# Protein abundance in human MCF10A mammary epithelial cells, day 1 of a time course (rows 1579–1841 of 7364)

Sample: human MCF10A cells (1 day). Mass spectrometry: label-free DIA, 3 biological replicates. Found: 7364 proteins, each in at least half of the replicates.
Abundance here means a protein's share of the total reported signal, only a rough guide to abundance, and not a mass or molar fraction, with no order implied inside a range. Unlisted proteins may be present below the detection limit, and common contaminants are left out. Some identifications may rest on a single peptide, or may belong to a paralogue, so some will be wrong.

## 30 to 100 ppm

| Gene name | Accession | Protein name |
| --- | --- | --- |
| AACS | Q86V21 | Acetoacetyl-CoA synthetase |
| AATF | Q9NY61 | Protein AATF |
| ABCD3 | P28288 | ATP-binding cassette sub-family D member 3 |
| ABCF3 | Q9NUQ8 | ATP-binding cassette sub-family F member 3 |
| ACAD9 | Q9H845 | Complex I assembly factor ACAD9, mitochondrial |
| ACOX1 | Q15067 | Peroxisomal acyl-coenzyme A oxidase 1 |
| ACTG1 | K7EM38 | Actin, cytoplasmic 2 |
| ADAM15 | Q13444 | Disintegrin and metalloproteinase domain-containing protein 15 |
| ADI1 | Q9BV57 | Acireductone dioxygenase |
| ADISSP | Q9GZN8 | Adipose-secreted signaling protein |
| AGK | Q53H12 | Acylglycerol kinase, mitochondrial |
| AGL | P35573 | Glycogen debranching enzyme |
| AK3 | Q9UIJ7 | GTP:AMP phosphotransferase AK3, mitochondrial |
| ANP32E | Q9BTT0 | Acidic leucine-rich nuclear phosphoprotein 32 family member E |
| AP1G2 | O75843 | AP-1 complex subunit gamma-like 2 |
| AP1M1 | Q9BXS5 | AP-1 complex subunit mu-1 |
| AP3M1 | Q9Y2T2 | AP-3 complex subunit mu-1 |
| ARFGAP2 | Q8N6H7 | ADP-ribosylation factor GTPase-activating protein 2 |
| ARFIP1 | P53367 | Arfaptin-1 |
| ARHGDIB | P52566 | Rho GDP-dissociation inhibitor 2 |
| ARL1 | P40616 | ADP-ribosylation factor-like protein 1 |
| ASCC1 | A0A5F9ZH79 | Activating signal cointegrator 1 complex subunit 1 |
| ATG16L1 | Q676U5 | Autophagy-related protein 16-1 |
| ATP13A1 | Q9HD20 | Endoplasmic reticulum transmembrane helix translocase |
| ATP1B1 | P05026 | Sodium/potassium-transporting ATPase subunit beta-1 |
| ATP6V1C1 | P21283 | V-type proton ATPase subunit C 1 |
| ATP6V1E1 | P36543 | V-type proton ATPase subunit E 1 |
| ATP6V1H | Q9UI12 | V-type proton ATPase subunit H |
| ATXN2 | A0A2R8Y5A6 | Ataxin-2 |
| BAIAP2L1 | Q9UHR4 | BAR/IMD domain-containing adapter protein 2-like 1 |
| BAZ1A | Q9NRL2 | Bromodomain adjacent to zinc finger domain protein 1A |
| BCL2L13 | Q9BXK5 | Bcl-2-like protein 13 |
| BICD2 | Q8TD16 | Protein bicaudal D homolog 2 |
| BIRC6 | Q9NR09 | Dual E2 ubiquitin-conjugating enzyme/E3 ubiquitin-protein ligase BIRC6 |
| CASP1 | P29466 | Caspase-1 |
| CCDC6 | Q16204 | Coiled-coil domain-containing protein 6 |
| CD2AP | Q9Y5K6 | CD2-associated protein |
| CDCP1 | Q9H5V8 | CUB domain-containing protein 1 |
| CDK6 | Q00534 | Cyclin-dependent kinase 6 |
| CEP170 | Q5SW79 | Centrosomal protein of 170 kDa |
| CIAPIN1 | Q6FI81 | Anamorsin |
| CLPTM1 | O96005 | Putative lipid scramblase CLPTM1 |
| CPSF6 | Q16630 | Cleavage and polyadenylation specificity factor subunit 6 |
| CRTAP | O75718 | Cartilage-associated protein |
| CSTF2 | P33240 | Cleavage stimulation factor subunit 2 |
| CTNNBL1 | Q8WYA6 | Beta-catenin-like protein 1 |
| CUL3 | Q13618 | Cullin-3 |
| CYB5A | P00167 | Cytochrome b5 |
| CYB5R1 | Q9UHQ9 | NADH-cytochrome b5 reductase 1 |
| DAZAP1 | Q96EP5 | DAZ-associated protein 1 |
| DDAH2 | O95865 | Putative hydrolase DDAH2 |
| DDX24 | Q9GZR7 | ATP-dependent RNA helicase DDX24 |
| DDX39A | O00148 | ATP-dependent RNA helicase DDX39A |
| DDX41 | Q9UJV9 | Probable ATP-dependent RNA helicase DDX41 |
| DGKA | P23743 | Diacylglycerol kinase alpha |
| DHCR24 | Q15392 | Delta(24)-sterol reductase |
| DHRS4 | Q9BTZ2 | Dehydrogenase/reductase SDR family member 4 |
| DHRS7 | Q9Y394 | Dehydrogenase/reductase SDR family member 7 |
| DHX16 | O60231 | Pre-mRNA-splicing factor ATP-dependent RNA helicase DHX16 |
| DNAJC9 | Q8WXX5 | DnaJ homolog subfamily C member 9 |
| DNMT1 | P26358 | DNA (cytosine-5)-methyltransferase 1 |
| DNMT3A | Q9Y6K1 | DNA (cytosine-5)-methyltransferase 3A |
| DNPEP | Q9ULA0 | Aspartyl aminopeptidase |
| DNTTIP2 | Q5QJE6 | Deoxynucleotidyltransferase terminal-interacting protein 2 |
| DOCK7 | Q96N67 | Dedicator of cytokinesis protein 7 |
| DPH2 | Q9BQC3 | 2-(3-amino-3-carboxypropyl)histidine synthase subunit 2 |
| DPM1 | O60762 | Dolichol-phosphate mannosyltransferase subunit 1 |
| ECHDC1 | Q9NTX5 | Ethylmalonyl-CoA decarboxylase |
| ECI1 | P42126 | Enoyl-CoA delta isomerase 1, mitochondrial |
| EFHD1 | Q9BUP0 | EF-hand domain-containing protein D1 |
| EIF2AK4 | Q9P2K8 | eIF-2-alpha kinase GCN2 |
| EIF2B1 | Q14232 | Translation initiation factor eIF2B subunit alpha |
| EIF2B3 | Q9NR50 | Translation initiation factor eIF2B subunit gamma |
| ELMO3 | Q96BJ8 | Engulfment and cell motility protein 3 |
| ELP3 | Q9H9T3 | Elongator complex protein 3 |
| EMD | P50402 | Emerin |
| EMG1 | Q92979 | Ribosomal RNA small subunit methyltransferase NEP1 |
| EPS15 | P42566 | Epidermal growth factor receptor substrate 15 |
| FAH | P16930 | Fumarylacetoacetase |
| FASTKD2 | Q9NYY8 | FAST kinase domain-containing protein 2, mitochondrial |
| FBXW5 | Q969U6 | F-box/WD repeat-containing protein 5 |
| FERMT2 | Q96AC1 | Fermitin family homolog 2 |
| FLAD1 | Q8NFF5 | FAD synthase |
| GAK | O14976 | Cyclin-G-associated kinase |
| GCLC | P48506 | Glutamate--cysteine ligase catalytic subunit |
| GCLM | P48507 | Glutamate--cysteine ligase regulatory subunit |
| GDI1 | P31150 | Rab GDP dissociation inhibitor alpha |
| GLG1 | Q92896 | Golgi apparatus protein 1 |
| GNAI3 | P08754 | Guanine nucleotide-binding protein G(i) subunit alpha-3 |
| GOLGA4 | Q13439 | Golgin subfamily A member 4 |
| GSTT2B | P0CG30 | Glutathione S-transferase theta-2B |
| GTF2F1 | P35269 | General transcription factor IIF subunit 1 |
| GUK1 | B1ANH0 | Guanylate kinase |
| HACD3 | Q9P035 | Very-long-chain (3R)-3-hydroxyacyl-CoA dehydratase 3 |
| HEBP2 | Q9Y5Z4 | Heme-binding protein 2 |
| HECTD1 | Q9ULT8 | E3 ubiquitin-protein ligase HECTD1 |
| HIP1R | O75146 | Huntingtin-interacting protein 1-related protein |
| HMGB2 | P26583 | High mobility group protein B2 |
| HMGN3 | Q15651 | High mobility group nucleosome-binding domain-containing protein 3 |
| HSD17B12 | Q53GQ0 | Very-long-chain 3-oxoacyl-CoA reductase |
| HYPK | Q9NX55 | Huntingtin-interacting protein K |
| IGF2R | P11717 | Cation-independent mannose-6-phosphate receptor |
| IKBIP | Q70UQ0 | Inhibitor of nuclear factor kappa-B kinase-interacting protein |
| ILK | Q13418 | Scaffold protein ILK |
| IMPA1 | P29218 | Inositol monophosphatase 1 |
| IMUP | Q9GZP8 | Immortalization up-regulated protein |
| INPPL1 | O15357 | Phosphatidylinositol 3,4,5-trisphosphate 5-phosphatase 2 |
| ISOC1 | Q96CN7 | Isochorismatase domain-containing protein 1 |
| ISYNA1 | Q9NPH2 | Inositol-3-phosphate synthase 1 |
| LAMB1 | P07942 | Laminin subunit beta-1 |
| LAMTOR1 | Q6IAA8 | Ragulator complex protein LAMTOR1 |
| LARP4 | Q71RC2 | La-related protein 4 |
| LDLR | P01130 | Low-density lipoprotein receptor |
| LRPAP1 | P30533 | Alpha-2-macroglobulin receptor-associated protein |
| LRRC40 | Q9H9A6 | Leucine-rich repeat-containing protein 40 |
| LSM2 | Q9Y333 | U6 snRNA-associated Sm-like protein LSm2 |
| LSM4 | Q9Y4Z0 | U6 snRNA-associated Sm-like protein LSm4 |
| LYPLA2 | O95372 | Acyl-protein thioesterase 2 |
| MAPK14 | Q16539 | Mitogen-activated protein kinase 14 |
| MCCC2 | Q9HCC0 | Methylcrotonoyl-CoA carboxylase beta chain, mitochondrial |
| MEAK7 | Q6P9B6 | MTOR-associated protein MEAK7 |
| MEMO1 | Q9Y316 | Protein MEMO1 |
| MESD | Q14696 | LRP chaperone MESD |
| MGST3 | O14880 | Glutathione S-transferase 3, mitochondrial |
| MIPEP | Q99797 | Mitochondrial intermediate peptidase |
| MLEC | Q14165 | Malectin |
| MMP14 | P50281 | Matrix metalloproteinase-14 |
| MOV10 | Q9HCE1 | Helicase MOV-10 |
| MPST | P25325 | 3-mercaptopyruvate sulfurtransferase |
| MRPL13 | Q9BYD1 | Large ribosomal subunit protein uL13m |
| MRPL17 | Q9NRX2 | Large ribosomal subunit protein bL17m |
| MRPL24 | Q96A35 | Large ribosomal subunit protein uL24m |
| MRPL28 | Q13084 | Large ribosomal subunit protein bL28m |
| MRPL38 | Q96DV4 | Large ribosomal subunit protein mL38 |
| MRPL4 | Q9BYD3 | Large ribosomal subunit protein uL4m |
| MRPL43 | Q8N983 | Large ribosomal subunit protein mL43 |
| MRPL47 | Q9HD33 | Large ribosomal subunit protein uL29m |
| MRPL9 | Q9BYD2 | Large ribosomal subunit protein bL9m |
| MRPS2 | Q9Y399 | Small ribosomal subunit protein uS2m |
| MRPS23 | Q9Y3D9 | Small ribosomal subunit protein mS23 |
| MRPS34 | P82930 | Small ribosomal subunit protein mS34 |
| MTA1 | Q13330 | Metastasis-associated protein MTA1 |
| MUTYH | Q9UIF7 | Adenine DNA glycosylase |
| MYCBP | Q99417 | c-Myc-binding protein |
| MYG1 | Q9HB07 | MYG1 exonuclease |
| MYO18A | Q92614 | Unconventional myosin-XVIIIa |
| MYO1D | O94832 | Unconventional myosin-Id |
| NAPRT | Q6XQN6 | Nicotinate phosphoribosyltransferase |
| NCBP1 | Q09161 | Nuclear cap-binding protein subunit 1 |
| NCSTN | Q92542 | Nicastrin |
| NDUFA13 | Q9P0J0 | NADH dehydrogenase [ubiquinone] 1 alpha subcomplex subunit 13 |
| NDUFA4 | O00483 | Cytochrome c oxidase subunit NDUFA4 |
| NDUFA5 | Q16718 | NADH dehydrogenase [ubiquinone] 1 alpha subcomplex subunit 5 |
| NDUFA6 | P56556 | NADH dehydrogenase [ubiquinone] 1 alpha subcomplex subunit 6 |
| NDUFV1 | P49821 | NADH dehydrogenase [ubiquinone] flavoprotein 1, mitochondrial |
| NME1 | P15531 | Nucleoside diphosphate kinase A |
| NMRAL1 | Q9HBL8 | NmrA-like family domain-containing protein 1 |
| NOC2L | Q9Y3T9 | Nucleolar complex protein 2 homolog |
| NOL11 | Q9H8H0 | Nucleolar protein 11 |
| NOP14 | P78316 | Nucleolar protein 14 |
| NOP9 | Q86U38 | Nucleolar protein 9 |
| NSF | P46459 | Vesicle-fusing ATPase |
| NUP54 | Q7Z3B4 | Nucleoporin p54 |
| NUP62 | P37198 | Nuclear pore glycoprotein p62 |
| P4HA1 | P13674 | Prolyl 4-hydroxylase subunit alpha-1 |
| PACSIN2 | Q9UNF0 | Protein kinase C and casein kinase substrate in neurons protein 2 |
| PAIP1 | Q9H074 | Polyadenylate-binding protein-interacting protein 1 |
| PALM2AKAP2 | Q9Y2D5 | PALM2-AKAP2 fusion protein |
| PDE12 | Q6L8Q7 | 2',5'-phosphodiesterase 12 |
| PEA15 | Q15121 | Astrocytic phosphoprotein PEA-15 |
| PHF6 | Q8IWS0 | PHD finger protein 6 |
| PMVK | Q15126 | Phosphomevalonate kinase |
| POLR2A | P24928 | DNA-directed RNA polymerase II subunit RPB1 |
| PPIE | Q9UNP9 | Peptidyl-prolyl cis-trans isomerase E |
| PPME1 | Q9Y570 | Protein phosphatase methylesterase 1 |
| PPP1R12A | O14974 | Protein phosphatase 1 regulatory subunit 12A |
| PPP3CA | Q08209 | Protein phosphatase 3 catalytic subunit alpha |
| PPP4R1 | Q8TF05 | Serine/threonine-protein phosphatase 4 regulatory subunit 1 |
| PQBP1 | O60828 | Polyglutamine-binding protein 1 |
| PRKAR1A | P10644 | cAMP-dependent protein kinase type I-alpha regulatory subunit |
| PRPF3 | O43395 | U4/U6 small nuclear ribonucleoprotein Prp3 |
| PRPF6 | O94906 | Pre-mRNA-processing factor 6 |
| PRPS1 | P60891 | Ribose-phosphate pyrophosphokinase 1 |
| PRRC2A | P48634 | Protein PRRC2A |
| PTCD3 | Q96EY7 | Small ribosomal subunit protein mS39 |
| PTGES | O14684 | Prostaglandin E synthase |
| PTK2B | Q14289 | Protein-tyrosine kinase 2-beta |
| PTPA | Q15257 | Serine/threonine-protein phosphatase 2A activator |
| PUS7 | Q96PZ0 | Pseudouridylate synthase 7 homolog |
| PYCR2 | Q96C36 | Pyrroline-5-carboxylate reductase 2 |
| RAB21 | Q9UL25 | Ras-related protein Rab-21 |
| RAB3GAP1 | Q15042 | Rab3 GTPase-activating protein catalytic subunit |
| RAB43 | Q86YS6 | Ras-related protein Rab-43 |
| RABL6 | Q3YEC7 | Rab-like protein 6 |
| RAI14 | Q9P0K7 | Ankycorbin |
| RBM28 | Q9NW13 | RNA-binding protein 28 |
| REXO2 | Q9Y3B8 | Oligoribonuclease, mitochondrial |
| RFC5 | P40937 | Replication factor C subunit 5 |
| RIN1 | Q13671 | Ras and Rab interactor 1 |
| RRP1 | P56182 | Ribosomal RNA processing protein 1 homolog A |
| RUFY1 | Q96T51 | RUN and FYVE domain-containing protein 1 |
| SCD | O00767 | Stearoyl-CoA desaturase |
| SCYL1 | Q96KG9 | N-terminal kinase-like protein |
| SEC24B | O95487 | Protein transport protein Sec24B |
| SEC61B | P60468 | Protein transport protein Sec61 subunit beta |
| SEPHS1 | P49903 | Selenide, water dikinase 1 |
| SERPINB8 | P50452 | Serpin B8 |
| SFXN3 | Q9BWM7 | Sideroflexin-3 |
| SHTN1 | A0MZ66 | Shootin-1 |
| SKIC8 | Q9GZS3 | Superkiller complex protein 8 |
| SLC16A3 | O15427 | Monocarboxylate transporter 4 |
| SMARCC1 | Q92922 | SWI/SNF complex subunit SMARCC1 |
| SMCHD1 | A6NHR9 | Structural maintenance of chromosomes flexible hinge domain-containing protein 1 |
| SNW1 | Q13573 | SNW domain-containing protein 1 |
| SNX2 | O60749 | Sorting nexin-2 |
| SNX5 | Q9Y5X3 | Sorting nexin-5 |
| SPAG9 | O60271 | C-Jun-amino-terminal kinase-interacting protein 4 |
| SPATS2L | Q9NUQ6 | SPATS2-like protein |
| SPTLC1 | O15269 | Serine palmitoyltransferase 1 |
| SRA1 | Q9HD15 | Steroid receptor RNA activator 1 |
| SREK1 | Q8WXA9 | Splicing regulatory glutamine/lysine-rich protein 1 |
| SSR3 | Q9UNL2 | Translocon-associated protein subunit gamma |
| STT3B | Q8TCJ2 | Dolichyl-diphosphooligosaccharide--protein glycosyltransferase subunit STT3B |
| SUCLA2 | Q9P2R7 | Succinate--CoA ligase [ADP-forming] subunit beta, mitochondrial |
| SUPT5H | O00267 | Transcription elongation factor SPT5 |
| SUPT6H | Q7KZ85 | Transcription elongation factor SPT6 |
| TAX1BP3 | O14907 | Tax1-binding protein 3 |
| TBCD | Q9BTW9 | Tubulin-specific chaperone D |
| TEX10 | Q9NXF1 | Testis-expressed protein 10 |
| TFAM | Q00059 | Transcription factor A, mitochondrial |
| TFB2M | Q9H5Q4 | Dimethyladenosine transferase 2, mitochondrial |
| TIGAR | Q9NQ88 | Fructose-2,6-bisphosphatase TIGAR |
| TM9SF2 | Q99805 | Transmembrane 9 superfamily member 2 |
| TM9SF3 | Q9HD45 | Transmembrane 9 superfamily member 3 |
| TMEM109 | Q9BVC6 | Voltage-gated monoatomic cation channel TMEM109 |
| TP53I3 | Q53FA7 | Quinone oxidoreductase PIG3 |
| TPD52 | P55327 | Tumor protein D52 |
| TPM2 | P07951 | Tropomyosin beta chain |
| TRIP6 | Q15654 | Thyroid receptor-interacting protein 6 |
| TRMT112 | Q9UI30 | Multifunctional methyltransferase subunit TRM112-like protein |
| TRRAP | H0Y4W2 | Transformation/transcription domain-associated protein |
| U2AF1 | Q01081 | Splicing factor U2AF 35 kDa subunit |
| UAP1L1 | Q3KQV9 | UDP-N-acetylhexosamine pyrophosphorylase-like protein 1 |
| UBE2L5 | A0A1B0GUS4 | Ubiquitin-conjugating enzyme E2 L5 |
| UBE2M | P61081 | NEDD8-conjugating enzyme Ubc12 |
| UBXN1 | Q04323 | UBX domain-containing protein 1 |
| UPP1 | Q16831 | Uridine phosphorylase 1 |
| USP15 | Q9Y4E8 | Ubiquitin carboxyl-terminal hydrolase 15 |
| USP47 | Q96K76 | Ubiquitin carboxyl-terminal hydrolase 47 |
| UTP4 | Q969X6 | U3 small nucleolar RNA-associated protein 4 homolog |
| VPS52 | Q8N1B4 | Vacuolar protein sorting-associated protein 52 homolog |
| WDR43 | Q15061 | WD repeat-containing protein 43 |
| XPNPEP1 | Q9NQW7 | Xaa-Pro aminopeptidase 1 |
| YARS2 | Q9Y2Z4 | Tyrosine--tRNA ligase, mitochondrial |
| YKT6 | O15498 | Synaptobrevin homolog YKT6 |
| YME1L1 | Q96TA2 | ATP-dependent zinc metalloprotease YME1L1 |
| YTHDF2 | Q9Y5A9 | YTH domain-containing family protein 2 |
| ZC3H11A | O75152 | Zinc finger CCCH domain-containing protein 11A |
| ZC3H14 | Q6PJT7 | Zinc finger CCCH domain-containing protein 14 |
| ZC3H15 | Q8WU90 | Zinc finger CCCH domain-containing protein 15 |
| ZMYM2 | Q9UBW7 | Zinc finger MYM-type protein 2 |
| ZNF207 | O43670 | BUB3-interacting and GLEBS motif-containing protein ZNF207 |
| ZSWIM8 | A7E2V4 | Zinc finger SWIM domain-containing protein 8 |